ARL6IP1 ADP-ribosylation factor-like protein 6-interacting protein 1, Homo sapiens (entries 1 to 259 of 519)

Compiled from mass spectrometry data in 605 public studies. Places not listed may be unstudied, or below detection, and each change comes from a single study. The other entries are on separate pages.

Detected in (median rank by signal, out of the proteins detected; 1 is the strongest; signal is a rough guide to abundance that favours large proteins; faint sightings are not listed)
- induced hepatocytes | no. 230 of 5900 (1 study)
- liver sinusoidal endothelial cells | no. 370 of 6800 (1 study)
- hepatic stellate cells | no. 400 of 6400 (1 study)
- HEK293T cells (Homo sapiens with Severe acute respiratory syndrome coronavirus 2) | no. 390 of 5200 (1 study)
- JSQ-3 cells | no. 320 of 3300 (1 study)
- LX-2 cells | no. 470 of 7300 (2 studies, 210 to 740)
- IMR-32 cells | no. 370 of 3200 (1 study)
- microglia | no. 560 of 7200 (1 study)
- SQ20B cells | no. 380 of 3200 (1 study)
- PEO1 cells | no. 540 of 6300 (1 study)
- patient-derived glioblastoma cells | no. 430 of 4100 (1 study)
- glioma stem cells | no. 590 of 7000 (1 study)
- T-REx-293 cells | no. 700 of 8900 (1 study)
- A549-ACE2 cells (Homo sapiens with Severe acute respiratory syndrome-related coronavirus) | no. 560 of 5700 (1 study)
- CD4+ CAR-T cells | no. 530 of 5100 (1 study)
- SCC61 cells | no. 430 of 3300 (1 study)
- frontal lobe | no. 450 of 3000 (1 study)
- AC16 cells | no. 680 of 6500 (2 studies, 640 to 710)
- iPSC-derived midbrain dopaminergic neurons | no. 700 of 6800 (2 studies, 69 to 1300)
- CD8+ CAR-T cells | no. 680 of 6400 (1 study)
- SU-DIPGXIII cells | no. 450 of 2600 (1 study)
- myotubes | no. 660 of 4800 (1 study)
- parietal cortex | no. 580 of 3700 (1 study)
- SK-MEL-2 cells | no. 770 of 6600 (1 study)
- MFM223 and MDA-MB-231 cells | no. 800 of 6900 (1 study)
- NCI-H1975 cells | no. 850 of 7900 (1 study)
- LS174T cells | no. 740 of 6000 (1 study)
- temporal lobe | no. 600 of 3800 (1 study)
- pericytes | no. 800 of 6500 (1 study)
- occipital cortex | no. 620 of 3800 (1 study)
- granulosa cells | no. 700 of 4600 (3 studies, 680 to 840)
- HT-1080 cells | no. 750 of 5000 (3 studies, 180 to 3600)
- lymphoma cell lines | no. 1000 of 9100 (1 study)
- anterior lens capsule | no. 800 of 5500 (1 study)
- Huh7 cells (Homo sapiens with Severe acute respiratory syndrome coronavirus 2) | no. 960 of 7600 (1 study)
- adrenal gland | no. 790 of 4900 (2 studies, 390 to 1200)
- patient-derived tumoroids | no. 920 of 6600 (1 study)
- perirhinal cortex | no. 820 of 4900 (1 study)
- HMEC-1 cells | no. 700 of 3300 (1 study)
- astrocytes (Homo sapiens with Human immunodeficiency virus 1 with Severe acute respiratory syndrome coronavirus 2) | no. 920 of 5600 (1 study)
- KM12SM cells | no. 1000 of 6700 (1 study)
- double-positive cells | no. 960 of 5800 (1 study)
- pericytes (Homo sapiens with Human immunodeficiency virus 1 with Severe acute respiratory syndrome coronavirus 2) | no. 1000 of 6500 (1 study)
- BLM cells | no. 1100 of 7700 (1 study)
- U-87 MG cells | no. 930 of 5400 (2 studies, 860 to 1000)
- monocyte-derived macrophages | no. 900 of 5000 (6 studies, 270 to 3100)
- astrocytes (Homo sapiens with Severe acute respiratory syndrome coronavirus 2) | no. 960 of 5600 (1 study)
- AML cells | no. 1000 of 6300 (2 studies, 660 to 1400)
- A431 cells | no. 1000 of 6200 (4 studies, 930 to 1600)
- liver | no. 940 of 4900 (9 studies, middle half 680 to 1300)
- blood | no. 790 of 3400 (1 study)
- CA1 region of hippocampus | no. 1000 of 5300 (1 study)
- pericytes (Homo sapiens with Severe acute respiratory syndrome coronavirus 2) | no. 1100 of 6500 (1 study)
- cholangiocytes | no. 1200 of 7500 (1 study)
- induced pluripotent stem cells | no. 1200 of 7700 (8 studies, middle half 820 to 1900)
- iPSC-derived astrocytes (Homo sapiens with JC polyomavirus) | no. 1200 of 7600 (1 study)
- neurons | no. 1100 of 5800 (1 study)
- entorhinal cortex | no. 980 of 4800 (1 study)
- olfactory bulb | no. 820 of 3300 (1 study)
- LGG275 astrocytoma cells | no. 1000 of 5300 (1 study)
- Panc-1 cells | no. 1200 of 6600 (5 studies, 620 to 2000)
- QBI-293 cells | no. 1200 of 7000 (1 study)
- iPSC-derived neurons | no. 1200 of 6600 (3 studies, 700 to 1600)
- SK-MEL-147 cells | no. 1300 of 8000 (1 study)
- cerebellum | no. 860 of 3500 (4 studies, 570 to 2100)
- OV231 cells | no. 1200 of 7200 (1 study)
- skin organoid epidermis | no. 1200 of 7100 (1 study)
- KM12C cells | no. 1200 of 6800 (1 study)
- PSN1 cells | no. 1400 of 8900 (1 study)
- medulla oblongata | no. 810 of 2900 (1 study)
- NCI-H292 cells | no. 1200 of 6000 (1 study)
- head and neck squamous cell carcinoma tumor | no. 1500 of 9200 (1 study)
- brainstem | no. 1000 of 4000 (1 study)
- neural stem cells | no. 1500 of 8400 (2 studies, 1100 to 1900)
- 3D bone model | no. 940 of 3300 (1 study)
- HPNE cells | no. 1100 of 4900 (1 study)
- OECM-1 cells | no. 1300 of 6700 (1 study)
- ovarian tumor | no. 1600 of 8900 (1 study)
- U251 cells | no. 1200 of 5700 (2 studies, 930 to 1600)
- RCC4 cells | no. 1300 of 6300 (1 study)
- HEL cells | no. 1200 of 5500 (1 study)
- iPSC-derived macrophages | no. 1300 of 6400 (2 studies, 390 to 2300)
- leukemic stem/progenitor cells | no. 1500 of 7800 (1 study)
- glioblastoma cells | no. 1400 of 7200 (3 studies, 1100 to 3400)
- brain organoids (Homo sapiens with Oropouche virus) | no. 1200 of 5200 (1 study)
- teratoma | no. 990 of 3400 (1 study)
- DLD-1 cells | no. 1400 of 6600 (5 studies, 880 to 5700)
- bone marrow mesenchymal stem cells | no. 1100 of 4000 (1 study)
- adipocytes | no. 1000 of 3700 (2 studies, 460 to 1600)
- HAP1 cells | no. 1400 of 7000 (6 studies, 1000 to 3500)
- astrocytes | no. 1100 of 4000 (2 studies, 850 to 1300)
- 293T cells (Homo sapiens with Severe acute respiratory syndrome coronavirus 2) | no. 1500 of 7600 (1 study)
- CaOV3 cells | no. 1200 of 5000 (1 study)
- HSC-6 cells | no. 990 of 3200 (1 study)
- high-grade glioma | no. 1200 of 4600 (1 study)
- placenta barrier model | no. 1500 of 7000 (1 study)
- Capan-2 cells | no. 1200 of 4900 (1 study)
- SCC-25 cells | no. 1000 of 3300 (1 study)
- thyroid | no. 840 of 2200 (1 study)
- SiHa cells (Homo sapiens with Human papillomavirus type 16) | no. 1100 of 3900 (1 study)
- telencephalic organoids | no. 1400 of 5900 (1 study)
- OVCAR-8 cells | no. 1400 of 6000 (1 study)
- MUTZ-3 cells | no. 1200 of 4200 (1 study)
- Huh7 cells | no. 1600 of 7500 (8 studies, middle half 1100 to 2500)
- SW480 cells | no. 1500 of 6500 (7 studies, 930 to 3700)
- circulating osteoprogenitor cells | no. 970 of 2900 (1 study)
- low-grade serous ovarian carcinoma cell lines | no. 1400 of 5500 (1 study)
- hepatocytes | no. 1100 of 3300 (3 studies, 490 to 1200)
- intestinal organoid monolayers (Homo sapiens with microbial community) | no. 1500 of 6300 (1 study)
- pancreatic stellate cells | no. 1200 of 4200 (1 study)
- Merkel cell carcinoma xenograft tumor (Homo sapiens with Mus musculus) | no. 2000 of 11000 (1 study)
- EGI-1 cells | no. 1500 of 5800 (1 study)
- NCI-H23 cells | no. 1500 of 6100 (2 studies, 1200 to 1800)
- OCI-AML3 cells | no. 1300 of 4300 (1 study)
- RPE1 cells | no. 1100 of 3000 (3 studies, 920 to 3100)
- primary hepatocytes | no. 1400 of 4900 (3 studies, 500 to 1800)
- Huh-7 Lunet cells | no. 1000 of 2700 (1 study)
- brainstem organoids | no. 1100 of 3000 (1 study)
- SK-OV-3 cells | no. 1400 of 4900 (2 studies, 1300 to 1400)
- valve interstitial cells | no. 1700 of 7600 (1 study)
- infected red blood cells (Plasmodium falciparum with Homo sapiens) | no. 870 of 1900 (1 study)
- mobilized peripheral blood CD34+ cells | no. 1800 of 8300 (1 study)
- thoracic aorta | no. 1700 of 6800 (1 study)
- blood outgrowth endothelial cells | no. 1800 of 8300 (1 study)
- temporal cortex | no. 1500 of 5300 (1 study)
- BE(2)-C cells | no. 1500 of 5400 (2 studies, 1300 to 1700)
- NCI-H2030 cells | no. 1500 of 5600 (2 studies, 830 to 2200)
- prostate cancer organoids | no. 1700 of 7100 (1 study)
- prefrontal cortex | no. 780 of 1500 (1 study)
- LUHMES cells | no. 1400 of 4700 (2 studies, 890 to 1900)
- T cells | no. 1300 of 4000 (3 studies, 780 to 1300)
- SW620 cells | no. 1800 of 7300 (2 studies, 1300 to 2200)
- neural progenitor cells | no. 1800 of 7300 (3 studies, 1100 to 3300)
- A549-ACE2 cells | no. 1500 of 5400 (2 studies, 550 to 2500)
- liver metastasis | no. 1800 of 7000 (1 study)
- H441 cells | no. 1800 of 7600 (3 studies, 1400 to 2100)
- T47D cells | no. 1700 of 6400 (2 studies, 660 to 2700)
- aortic endothelial cells | no. 2000 of 8600 (1 study)
- amniotic fluid cells | no. 1100 of 2700 (1 study)
- UM-UC-3 cells | no. 1500 of 5200 (1 study)
- brain | no. 1400 of 4300 (2 studies, 630 to 2200)
- frontal cortex | no. 1300 of 3500 (4 studies, 620 to 2100)
- RPTEC/TERT1 cells | no. 1400 of 4000 (1 study)
- lung endothelial cells | no. 2000 of 8500 (1 study)
- EBC-1 cells | no. 1800 of 7100 (1 study)
- HUVEC | no. 1900 of 7500 (4 studies, 820 to 4100)
- pancreatic duct-like organoids | no. 1400 of 4200 (1 study)
- liver endothelial cells | no. 2000 of 8400 (1 study)
- HepG2 cells | no. 1800 of 6700 (14 studies, middle half 970 to 3000)
- peripheral blood leukemia cells | no. 1700 of 5600 (3 studies, 1600 to 1800)
- A549-ACE2 cells (Homo sapiens with Severe acute respiratory syndrome coronavirus 2) | no. 1600 of 5400 (2 studies, 570 to 2700)
- medulloblastoma tumor | no. 2000 of 8300 (1 study)
- HD-MB03 cells | no. 1500 of 4300 (2 studies, 1100 to 1800)
- platelets | no. 1300 of 3500 (3 studies, 680 to 1600)
- OV81.2 cells | no. 1900 of 7200 (1 study)
- HEK293 cells | no. 1900 of 7000 (23 studies, middle half 1500 to 3100)
- SaOS-2 cells | no. 1900 of 7000 (1 study)
- kidney endothelial cells | no. 2100 of 8500 (1 study)
- brain endothelial cells | no. 2100 of 8500 (1 study)
- hCMEC/D3 cells | no. 1700 of 5500 (2 studies)
- pluripotent stem cells | no. 1700 of 5600 (1 study)
- endometrium | no. 1500 of 4000 (1 study)
- jejunal mucosa | no. 1900 of 6400 (1 study)
- skin tumor | no. 1900 of 6500 (1 study)
- AsPC-1 cells | no. 1700 of 5300 (2 studies, 1300 to 2200)
- embryonic stem cells | no. 1900 of 6200 (2 studies, 1000 to 2700)
- LPS141 cells | no. 1900 of 6600 (1 study)
- induced neurons | no. 1800 of 5400 (4 studies, 550 to 2800)
- peripheral blood AML blasts | no. 1800 of 5500 (1 study)
- monocytes (Homo sapiens with Zika virus) | no. 1300 of 2800 (1 study)
- cardiac endothelial cells | no. 2200 of 8400 (1 study)
- A549 cells (Homo sapiens with Human adenovirus C serotype 5) | no. 1800 of 5600 (1 study)
- 293T cells | no. 1800 of 5400 (2 studies, 1500 to 2100)
- A549 cells | no. 2000 of 6700 (20 studies, middle half 1200 to 2900)
- K562 cells | no. 2000 of 6900 (11 studies, middle half 1500 to 2600)
- Caco-2 cells | no. 1600 of 4400 (4 studies, 520 to 2300)
- A549 cells (Homo sapiens with Influenza B virus) | no. 1800 of 5300 (1 study)
- fibroblasts | no. 1900 of 6200 (2 studies, 1600 to 2300)
- blood platelets | no. 1100 of 1900 (1 study)
- OVCAR-3 cells | no. 2300 of 8700 (2 studies, 970 to 3600)
- intermediate monocytes | no. 1600 of 4100 (1 study)
- iPSC-derived cortical neurons | no. 1800 of 5500 (2 studies, 960 to 2700)
- glioblastoma stem cells | no. 1400 of 2900 (2 studies, 1200 to 1500)
- MDA-MB-231 cells | no. 1700 of 4800 (18 studies, middle half 1400 to 2700)
- colorectal cancer organoids | no. 2000 of 6400 (1 study)
- ES-2 cells | no. 1800 of 4800 (1 study)
- ovarian carcinoma | no. 1700 of 4400 (1 study)
- Caco-2 cells (Homo sapiens with Severe acute respiratory syndrome coronavirus 2) | no. 2000 of 5900 (2 studies, 1500 to 2500)
- monocytes | no. 1400 of 2900 (2 studies, 1300 to 1500)
- hepatocyte spheroids | no. 1400 of 3100 (2 studies, 1300 to 1600)
- WM239A cells | no. 2200 of 7200 (1 study)
- meibomian gland carcinoma cells | no. 1600 of 3800 (1 study)
- kidney cortex | no. 2000 of 6200 (1 study)
- HPAF-II cells | no. 1800 of 4900 (1 study)
- glioblastoma primary cells | no. 1500 of 3200 (1 study)
- hippocampus | no. 1800 of 4800 (3 studies, 1000 to 2300)
- bone marrow stromal cells | no. 1000 of 1600 (1 study)
- CD34+ bone marrow cells | no. 1700 of 4100 (1 study)
- Ishikawa cells | no. 1900 of 5400 (2 studies, 1300 to 2500)
- 1321N1 cells | no. 2700 of 11000 (1 study)
- THP-1 macrophages | no. 1800 of 4800 (6 studies, 230 to 2400)
- A375 cells | no. 2100 of 6400 (6 studies, 1200 to 3200)
- HMC3 cells | no. 2400 of 8100 (2 studies, 690 to 4000)
- HCT116 cells | no. 2000 of 5900 (12 studies, middle half 1600 to 2600)
- subcutaneous adipose tissue | no. 1500 of 3100 (2 studies, 1400 to 1500)
- Calu-3 cells | no. 2300 of 7400 (2 studies, 940 to 3600)
- THP-1 cells (Homo sapiens with Semliki Forest virus) | no. 1800 of 4900 (1 study)
- lung adenocarcinoma cells | no. 2200 of 7100 (2 studies, 1500 to 2900)
- seminal vesicle | no. 1100 of 1800 (1 study)
- prostate cancer cells | no. 2400 of 8400 (2 studies, 970 to 3900)
- A673 cells | no. 2100 of 5900 (2 studies, 1500 to 2600)
- skin | no. 1800 of 4700 (3 studies, 1800 to 2700)
- Calu-3 cells (Homo sapiens with Severe acute respiratory syndrome coronavirus 2) | no. 2300 of 7400 (3 studies, 1600 to 5200)
- B-ALL cells | no. 1100 of 1800 (1 study)
- bronchial epithelial cells (Homo sapiens with Severe acute respiratory syndrome-related coronavirus) | no. 2000 of 5400 (1 study)
- iPSC-derived astrocytes | no. 2200 of 6800 (4 studies, 560 to 3300)
- bronchial epithelial cells | no. 2000 of 5500 (1 study)
- THP-1 cells | no. 2000 of 5500 (12 studies, middle half 1300 to 2800)
- breast cell lines | no. 1300 of 2300 (1 study)
- bronchoalveolar lavage fluid | no. 1900 of 4600 (1 study)
- jejunal enterocytes | no. 2200 of 6200 (1 study)
- HFF-1 cells (Homo sapiens with Monkeypox virus) | no. 1500 of 3000 (1 study)
- GAMG cells | no. 2300 of 6600 (1 study)
- MCF7 cells | no. 2000 of 5300 (16 studies, middle half 1000 to 2300)
- bronchial epithelial cells (Homo sapiens with Severe acute respiratory syndrome coronavirus 2) | no. 2100 of 5400 (1 study)
- DAOY cells | no. 2200 of 5900 (2 studies, 2000 to 2300)
- cerebral cortex | no. 2100 of 5500 (3 studies, 1900 to 2400)
- HEK293T cells | no. 2200 of 6100 (20 studies, middle half 1400 to 3400)
- organotypic epidermis | no. 2300 of 6700 (1 study)
- MV4-11 cells | no. 2100 of 5500 (4 studies, 600 to 3100)
- intestine | no. 1300 of 2200 (1 study)
- KURAMOCHI cells | no. 2000 of 5100 (1 study)
- MDA-MB-435 cells | no. 1300 of 2000 (1 study)
- craniopharyngioma | no. 1700 of 3600 (1 study)
- OCI-AML2 cells | no. 1900 of 4400 (1 study)
- white matter | no. 1600 of 3100 (4 studies, 480 to 2200)
- MEG-01 cells | no. 2500 of 7300 (2 studies, 1800 to 3100)
- cerebral organoids | no. 2500 of 7700 (2 studies, 1200 to 3900)
- endothelial colony forming cells | no. 2700 of 8300 (1 study)
- LS180 cells | no. 3100 of 11000 (1 study)
- keratinocytes | no. 1900 of 4000 (2 studies, 1400 to 2300)
- SK-MEL-28 cells | no. 2500 of 7000 (2 studies, 1900 to 3000)
- gastric cancer cell lines | no. 2600 of 7500 (1 study)
- HLE-B3 cells | no. 2000 of 4600 (1 study)
- mammary xenograft tumor (Homo sapiens with Mus musculus) | no. 2700 of 8100 (1 study)
- proximal tubular epithelial cells | no. 2400 of 6400 (1 study)
- IGROV1 cells | no. 2200 of 5200 (1 study)
- NIH:OVCAR-3 cells | no. 2100 of 4900 (1 study)
- pelvis | no. 2300 of 5400 (1 study)
- metastatic pancreatic ductal adenocarcinoma tumor | no. 2600 of 7000 (1 study)
- femoral artery | no. 1900 of 3600 (1 study)
- Kasumi-1 cells | no. 2100 of 4500 (1 study)
- H226 cells | no. 1700 of 3100 (1 study)
- umbilical vein endothelial cells | no. 2400 of 5900 (3 studies, 1300 to 3800)
- U2OS cells | no. 2600 of 6700 (12 studies, middle half 870 to 4100)
- SW1463 cells | no. 2900 of 8600 (1 study)
- colon submucosa/wall | no. 1700 of 3000 (1 study)
- HepaRG cells | no. 1600 of 2400 (1 study)
- trophoblast stem cells | no. 2300 of 5200 (2 studies, 1600 to 3000)